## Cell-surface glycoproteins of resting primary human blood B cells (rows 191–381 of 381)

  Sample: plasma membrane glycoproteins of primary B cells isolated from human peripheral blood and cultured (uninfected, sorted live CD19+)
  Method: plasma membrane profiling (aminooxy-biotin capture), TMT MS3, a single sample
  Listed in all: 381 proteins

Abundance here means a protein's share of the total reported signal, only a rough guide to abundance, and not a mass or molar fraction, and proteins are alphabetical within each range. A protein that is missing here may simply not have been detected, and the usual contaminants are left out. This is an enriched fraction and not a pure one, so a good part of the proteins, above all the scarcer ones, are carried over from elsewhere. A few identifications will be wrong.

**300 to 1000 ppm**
  ADAM10, Disintegrin and metalloproteinase domain-containing protein 10 [O14672]	usual location: cell membrane and Golgi
  ANXA1, Annexin A1 [P04083]	usual location: nucleus and cytoplasm
  APOE, Apolipoprotein E [P02649]	usual location: secreted and extracellular space
  ATP1B1, Sodium/potassium-transporting ATPase subunit beta-1 [P05026]	usual location: cell membrane and apical cell membrane
  ATP5F1A, ATP synthase F(1) complex subunit alpha, mitochondrial [P25705]	usual location: mitochondrion and cell membrane
  AZGP1, Zinc-alpha-2-glycoprotein [P25311]	usual location: secreted
  BASP1, Brain acid soluble protein 1 [P80723]	usual location: cell membrane and cell projection
  BMPR2, Bone morphogenetic protein receptor type-2 [Q13873]	usual location: cell membrane
  BTN2A1, Butyrophilin subfamily 2 member A1 [Q7KYR7]	usual location: membrane
  CALD1, Caldesmon [Q05682]	usual location: cytoplasm and cytoskeleton
  CALU, Calumenin [O43852]	usual location: endoplasmic reticulum and Golgi
  CAPZB, F-actin-capping protein subunit beta [P47756]	usual location: cytoplasm and cytoskeleton
  CAV1, Caveolin-1 [Q03135]	usual location: Golgi and cell membrane
  CCT8, T-complex protein 1 subunit theta [P50990]	usual location: cytoplasm and cytoskeleton
  CD27, CD27 antigen [P26842]	usual location: cell membrane
  CD58, Lymphocyte function-associated antigen 3 [P19256]	usual location: cell membrane
  CD82, CD82 antigen [P27701]	usual location: cell membrane and cytoplasmic vesicle
  CD83, CD83 antigen [Q01151]	usual location: membrane
  CD84, SLAM family member 5 [Q9UIB8]	usual location: cell membrane
  CD86, T-lymphocyte activation antigen CD86 [P42081]	usual location: cell membrane
  CD99, CD99 antigen [P14209]	usual location: membrane
  CLIC1, Chloride intracellular channel protein 1 [O00299]	usual location: nucleus and cytoplasm
  CNNM3, Metal transporter CNNM3 [Q8NE01]	usual location: cell membrane
  CNR2, Cannabinoid receptor 2 [P34972]	usual location: cell membrane and cell projection
  CYFIP2, Cytoplasmic FMR1-interacting protein 2 [Q96F07]	usual location: cytoplasm and nucleus
  CYRIB, CYFIP-related Rac1 interactor B [Q9NUQ9]	usual location: membrane and mitochondrion
  DAG1, Dystroglycan 1 [Q14118]	usual location: secreted and extracellular space
  DDX46, Probable ATP-dependent RNA helicase DDX46 [Q7L014]	usual location: nucleus and cajal body
  ESAM, Endothelial cell-selective adhesion molecule [Q96AP7]	usual location: cell junction and adherens junction
  FCGR2B, Low affinity immunoglobulin gamma Fc region receptor II-b [P31994]	usual location: cell membrane
  FCGR2C, Low affinity immunoglobulin gamma Fc region receptor II-c [P31995]	usual location: cytoplasm and cell membrane
  FCRL3, Fc receptor-like protein 3 [Q96P31]	usual location: cell membrane and cell projection
  FCRL5, Fc receptor-like protein 5 [Q96RD9]	usual location: cell membrane
  GLG1, Golgi apparatus protein 1 [Q92896]	usual location: Golgi and cytoplasm
  GSN, Gelsolin [P06396]	usual location: cytoplasm and cytoskeleton
  H1-3, Histone H1.3 [P16402]	usual location: nucleus and chromosome
  H2AX, Histone H2AX [P16104]	usual location: nucleus and chromosome
  HADHA, Trifunctional enzyme subunit alpha, mitochondrial [P40939]	usual location: mitochondrion
  HGFAC, Hepatocyte growth factor activator serine protease [Q04756]	usual location: secreted
  HLA-E, HLA class I histocompatibility antigen, alpha chain E [P13747]	usual location: cell membrane and Golgi
  HNRNPK, Heterogeneous nuclear ribonucleoprotein K [P61978]	usual location: cytoplasm and nucleus
  HSP90AA1, Heat shock protein HSP 90-alpha [P07900]	usual location: nucleus and cytoplasm
  HSP90AB1, Heat shock protein HSP 90-beta [P08238]	usual location: cytoplasm and melanosome
  HSPB1, Heat shock protein beta-1 [P04792]	usual location: cytoplasm and nucleus
  HSPE1, 10 kDa heat shock protein, mitochondrial [P61604]	usual location: mitochondrion
  IL21R, Interleukin-21 receptor [Q9HBE5]	usual location: membrane
  LAMP1, Lysosome-associated membrane glycoprotein 1 [P11279]	usual location: lysosome and endosome membrane
  LGALS1, Galectin-1 [P09382]	usual location: secreted and extracellular space
  LRPPRC, Leucine-rich PPR motif-containing protein, mitochondrial [P42704]	usual location: mitochondrion and nucleus
  MARCKS, Myristoylated alanine-rich C-kinase substrate [P29966]	usual location: cell membrane and cytoplasm
  MCCC2, Methylcrotonoyl-CoA carboxylase beta chain, mitochondrial [Q9HCC0]	usual location: mitochondrion
  MS4A1, B-lymphocyte antigen CD20 [P11836]	usual location: cell membrane
  NCL, Nucleolin [P19338]	usual location: nucleus and nucleolus
  NHERF1, Na(+)/H(+) exchange regulatory cofactor NHE-RF1 [O14745]	usual location: cytoplasm and apical cell membrane
  P2RY10, Putative P2Y purinoceptor 10 [O00398]	usual location: cell membrane
  PACC1, Proton-activated chloride channel [Q9H813]	usual location: cell membrane
  PCBP2, Poly(rC)-binding protein 2 [Q15366]	usual location: nucleus and cytoplasm
  PCCB, Propionyl-CoA carboxylase beta chain, mitochondrial [P05166]	usual location: mitochondrion
  PDIA3, Protein disulfide-isomerase A3 [P30101]	usual location: endoplasmic reticulum and melanosome
  PGK1, Phosphoglycerate kinase 1 [P00558]	usual location: cytoplasm and cytosol
  PHB2, Prohibitin-2 [Q99623]	usual location: mitochondrion and cytoplasm
  PIEZO1, Piezo-type mechanosensitive ion channel component 1 [Q92508]	usual location: endoplasmic reticulum and cell membrane
  RPL23, Large ribosomal subunit protein uL14 [P62829]	usual location: cytoplasm
  RPL31, Large ribosomal subunit protein eL31 [P62899]	usual location: cytoplasm
  RPL5, Large ribosomal subunit protein uL18 [P46777]	usual location: cytoplasm and nucleus
  RPN1, Dolichyl-diphosphooligosaccharide--protein glycosyltransferase subunit 1 [P04843]	usual location: endoplasmic reticulum and melanosome
  RPS11, Small ribosomal subunit protein uS17 [P62280]	usual location: cytoplasm and nucleus
  RPS18, Small ribosomal subunit protein uS13 [P62269]	usual location: cytoplasm
  RPS19, Small ribosomal subunit protein eS19 [P39019]	usual location: cytoplasm and nucleus
  RPS23, Small ribosomal subunit protein uS12 [P62266]	usual location: cytoplasm and cytosol
  RPS3A, Small ribosomal subunit protein eS1 [P61247]	usual location: cytoplasm and nucleus
  S100A6, Protein S100-A6 [P06703]	usual location: nucleus and cytoplasm
  SCRIB, Protein scribble homolog [Q14160]	usual location: cell membrane and cell junction
  SEMA7A, Semaphorin-7A [O75326]	usual location: cell membrane
  SERPINH1, Serpin H1 [P50454]	usual location: endoplasmic reticulum
  SLAMF1, Signaling lymphocytic activation molecule [Q13291]	usual location: cell membrane and secreted
  SLC12A7, Solute carrier family 12 member 7 [Q9Y666]	usual location: cell membrane
  SLK, STE20-like serine/threonine-protein kinase [Q9H2G2]	usual location: cytoplasm
  SNAP23, Synaptosomal-associated protein 23 [O00161]	usual location: cell membrane and synapse
  SWAP70, Switch-associated protein 70 [Q9UH65]	usual location: cytoplasm and cell membrane
  TAGLN, Transgelin [Q01995]	usual location: cytoplasm
  TGFBR2, TGF-beta receptor type-2 [P37173]	usual location: cell membrane and membrane raft
  THRAP3, Thyroid hormone receptor-associated protein 3 [Q9Y2W1]	usual location: nucleus and nucleoplasm
  TKT, Transketolase [P29401]
  TMEM154, Transmembrane protein 154 [Q6P9G4]	usual location: membrane
  TMSB10, Thymosin beta-10 [P63313]	usual location: cytoplasm and cytoskeleton
  TUBB1, Tubulin beta-1 chain [Q9H4B7]	usual location: cytoplasm and cytoskeleton
  TUBB2A, Tubulin beta-2A chain [Q13885]	usual location: cytoplasm and cytoskeleton
  TXN, Thioredoxin [P10599]	usual location: nucleus and cytoplasm
  TYK2, Non-receptor tyrosine-protein kinase TYK2 [P29597]
  VDAC2, Non-selective voltage-gated ion channel VDAC2 [P45880]	usual location: mitochondrion and membrane

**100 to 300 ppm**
  CAND1, Cullin-associated NEDD8-dissociated protein 1 [Q86VP6]	usual location: cytoplasm and nucleus
  CCT2, T-complex protein 1 subunit beta [P78371]	usual location: cytoplasm
  CNNM4, Metal transporter CNNM4 [Q6P4Q7]	usual location: cell membrane
  CNP, 2',3'-cyclic-nucleotide 3'-phosphodiesterase [P09543]	usual location: membrane and melanosome
  CPNE3, Copine-3 [O75131]	usual location: nucleus and cytoplasm
  DDR1, Epithelial discoidin domain-containing receptor 1 [Q08345]	usual location: cell membrane and secreted
  DOCK10, Dedicator of cytokinesis protein 10 [Q96BY6]	usual location: nucleus and cytoplasm
  DYNLL1, Dynein light chain 1, cytoplasmic [P63167]	usual location: cytoplasm and cytoskeleton
  ENG, Endoglin [P17813]	usual location: cell membrane
  EVI2A, Protein EVI2A [P22794]	usual location: membrane
  FAM234A, Protein FAM234A [Q9H0X4]	usual location: membrane
  GYPC, Glycophorin-C [P04921]	usual location: cell membrane
  HNRNPM, Heterogeneous nuclear ribonucleoprotein M [P52272]	usual location: nucleus and nucleolus
  HNRNPU, Heterogeneous nuclear ribonucleoprotein U [Q00839]	usual location: nucleus and chromosome
  IFNAR1, Interferon alpha/beta receptor 1 [P17181]	usual location: cell membrane and late endosome
  IL17RA, Interleukin-17 receptor A [Q96F46]	usual location: cell membrane and secreted
  IL1RAP, Interleukin-1 receptor accessory protein [Q9NPH3]	usual location: cell membrane and secreted
  IL2RG, Cytokine receptor common subunit gamma [P31785]	usual location: cell membrane and cell surface
  IMMT, MICOS complex subunit MIC60 [Q16891]	usual location: mitochondrion
  JAK3, Tyrosine-protein kinase JAK3 [P52333]	usual location: endomembrane system and cytoplasm
  LDHA, L-lactate dehydrogenase A chain [P00338]	usual location: cytoplasm
  MAP4, Microtubule-associated protein 4 [P27816]	usual location: cytoplasm and cytoskeleton
  MDH2, Malate dehydrogenase, mitochondrial [P40926]	usual location: mitochondrion
  MILR1, Allergin-1 [Q7Z6M3]	usual location: cell membrane
  MPZL1, Myelin protein zero-like protein 1 [O95297]	usual location: membrane
  MSN, Moesin [P26038]	usual location: cell membrane and cytoplasm
  NCSTN, Nicastrin [Q92542]	usual location: membrane and cytoplasmic vesicle membrane
  NOTCH2, Neurogenic locus notch homolog protein 2 [Q04721]	usual location: cell membrane and nucleus
  PA2G4, Proliferation-associated protein 2G4 [Q9UQ80]	usual location: cytoplasm and nucleus
  PABPC1, Polyadenylate-binding protein 1 [P11940]	usual location: cytoplasm and stress granule
  PALS2, Protein PALS2 [Q9NZW5]	usual location: membrane
  PLEC, Plectin [Q15149]	usual location: cytoplasm and cytoskeleton
  PLEK, Pleckstrin [P08567]
  PODXL, Podocalyxin [O00592]	usual location: apical cell membrane and cell projection
  PPIB, Peptidyl-prolyl cis-trans isomerase B [P23284]	usual location: virion and endoplasmic reticulum
  PRDX2, Peroxiredoxin-2 [P32119]	usual location: cytoplasm
  RASAL3, RAS protein activator like-3 [Q86YV0]	usual location: cytoplasm and cell cortex
  RNF149, E3 ubiquitin-protein ligase RNF149 [Q8NC42]	usual location: membrane
  RPL12, Large ribosomal subunit protein uL11 [P30050]	usual location: cytoplasm
  RPL13, Large ribosomal subunit protein eL13 [P26373]	usual location: cytoplasm
  RPL13A, Large ribosomal subunit protein uL13 [P40429]	usual location: cytoplasm
  RPL18A, Large ribosomal subunit protein eL20 [Q02543]	usual location: cytoplasm
  RPL21, Large ribosomal subunit protein eL21 [P46778]	usual location: cytoplasm and cytosol
  RPL26, Large ribosomal subunit protein uL24 [P61254]	usual location: cytoplasm
  RPL28, Large ribosomal subunit protein eL28 [P46779]	usual location: cytoplasm
  RPL29, Large ribosomal subunit protein eL29 [P47914]	usual location: cytoplasm
  RPL3, Large ribosomal subunit protein uL3 [P39023]	usual location: nucleus and nucleolus
  RPL32, Large ribosomal subunit protein eL32 [P62910]	usual location: cytoplasm
  RPL36A, Large ribosomal subunit protein eL42 [P83881]	usual location: cytoplasm
  RPL38, Large ribosomal subunit protein eL38 [P63173]	usual location: cytoplasm
  RPL4, Large ribosomal subunit protein uL4 [P36578]	usual location: cytoplasm
  RPL8, Large ribosomal subunit protein uL2 [P62917]	usual location: cytoplasm
  RPS12, Small ribosomal subunit protein eS12 [P25398]	usual location: cytoplasm and nucleus
  RPS13, Small ribosomal subunit protein uS15 [P62277]	usual location: cytoplasm and nucleus
  RPS17, Small ribosomal subunit protein eS17 [P08708]	usual location: cytoplasm and nucleus
  RPS2, Small ribosomal subunit protein uS5 [P15880]	usual location: cytoplasm and nucleus
  RPS20, Small ribosomal subunit protein uS10 [P60866]	usual location: cytoplasm
  RPS4X, Small ribosomal subunit protein eS4, X isoform [P62701]	usual location: cytoplasm and nucleus
  RPS9, Small ribosomal subunit protein uS4 [P46781]	usual location: cytoplasm and nucleus
  S100A11, Protein S100-A11 [P31949]	usual location: cytoplasm and nucleus
  SEMA4B, Semaphorin-4B [Q9NPR2]	usual location: membrane
  SERBP1, SERPINE1 mRNA-binding protein 1 [Q8NC51]	usual location: cytoplasm and nucleus
  SERINC3, Serine incorporator 3 [Q13530]	usual location: cell membrane and Golgi
  SLC43A1, Large neutral amino acids transporter small subunit 3 [O75387]	usual location: cell membrane and apical cell membrane
  SLC44A1, Choline transporter-like protein 1 [Q8WWI5]	usual location: cell membrane and mitochondrion
  SLC7A6, Y+L amino acid transporter 2 [Q92536]	usual location: cell membrane
  SPPL2B, Signal peptide peptidase-like 2B [Q8TCT7]	usual location: cell membrane and Golgi
  TAGLN2, Transgelin-2 [P37802]
  THBS1, Thrombospondin-1 [P07996]	usual location: secreted and cell surface
  TPM3, Tropomyosin alpha-3 chain [P06753]	usual location: cytoplasm and cytoskeleton
  TTYH3, Protein tweety homolog 3 [Q9C0H2]	usual location: cell membrane
  TXNDC5, Thioredoxin domain-containing protein 5 [Q8NBS9]	usual location: endoplasmic reticulum
  UCHL1, Ubiquitin carboxyl-terminal hydrolase isozyme L1 [P09936]	usual location: cytoplasm and endoplasmic reticulum
  VCL, Vinculin [P18206]	usual location: cell membrane and cell junction
  VDAC1, Non-selective voltage-gated ion channel VDAC1 [P21796]	usual location: mitochondrion and cell membrane
  XRCC5, X-ray repair cross-complementing protein 5 [P13010]	usual location: nucleus and nucleolus
  YBX1, Y-box-binding protein 1 [P67809]	usual location: cytoplasm and nucleus

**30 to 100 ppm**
  CAPRIN1, Caprin-1 [Q14444]	usual location: cytoplasm and cytoplasmic ribonucleoprotein granule
  CD99L2, CD99 antigen-like protein 2 [Q8TCZ2]	usual location: cell membrane and cell junction
  EEF1B2, Elongation factor 1-beta [P24534]
  EIF1AX, Eukaryotic translation initiation factor 1A, X-chromosomal [P47813]	usual location: cytoplasm
  ITGAV, Integrin alpha-V [P06756]	usual location: cell membrane and cell junction
  LGALS9, Galectin-9 [O00182]	usual location: cytoplasm and nucleus
  LRRC8D, Volume-regulated anion channel subunit LRRC8D [Q7L1W4]	usual location: cell membrane and endoplasmic reticulum
  PDLIM1, PDZ and LIM domain protein 1 [O00151]	usual location: cytoplasm and cytoskeleton
  RPL18, Large ribosomal subunit protein eL18 [Q07020]	usual location: cytoplasm and cytosol
  RPL23A, Large ribosomal subunit protein uL23 [P62750]	usual location: cytoplasm and nucleus
  RPL27A, Large ribosomal subunit protein uL15 [P46776]	usual location: cytoplasm
  RPL34, Large ribosomal subunit protein eL34 [P49207]	usual location: cytoplasm and cytosol
  RPL35A, Large ribosomal subunit protein eL33 [P18077]	usual location: cytoplasm
  RPL6, Large ribosomal subunit protein eL6 [Q02878]	usual location: cytoplasm and cytosol
  RPS15A, Small ribosomal subunit protein uS8 [P62244]	usual location: cytoplasm and nucleus
  RPS21, Small ribosomal subunit protein eS21 [P63220]	usual location: cytoplasm and cytosol
  RPS5, Small ribosomal subunit protein uS7 [P46782]	usual location: cytoplasm and nucleus
  RPS6, Small ribosomal subunit protein eS6 [P62753]	usual location: cytoplasm and nucleus
  SLC26A6, Solute carrier family 26 member 6 [Q9BXS9]	usual location: cell membrane and apical cell membrane
  SLC39A6, Zinc transporter ZIP6 [Q13433]	usual location: cell membrane and cell projection
  SPINT1, Kunitz-type protease inhibitor 1 [O43278]	usual location: secreted and cytoplasm
  UBAP2L, Ubiquitin-associated protein 2-like [Q14157]	usual location: nucleus and chromosome

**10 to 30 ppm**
  NCAM1, Neural cell adhesion molecule 1 [P13591]	usual location: cell membrane and secreted